# TIGR00153 family protein (PA5208) in Pseudomonas aeruginosa

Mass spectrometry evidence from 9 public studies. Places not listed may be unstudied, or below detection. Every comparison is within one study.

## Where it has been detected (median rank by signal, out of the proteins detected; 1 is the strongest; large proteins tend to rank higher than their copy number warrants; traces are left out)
cultured cells (Pseudomonas aeruginosa with Pseudomonas phage WCHPA-P1) — rank 1200 of 3400 (1 study)
cultured cells — rank 1500 of 3300 (7 studies, 930 to 2300)
cultured cells (Pseudomonas aeruginosa with Pseudomonas phage phiKZ) — rank 1800 of 3300 (1 study)

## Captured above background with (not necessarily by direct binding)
probe-labelled, biotin-enriched proteins from Pseudomonas aeruginosa PAO1 cells; heme probe IW39 vs DMSO, cells grown in LB medium: 9.7x (n=4)
probe-labelled, biotin-enriched proteins from Pseudomonas aeruginosa PAO1 cells; heme probe IW02 vs DMSO: 2.2x (n=4)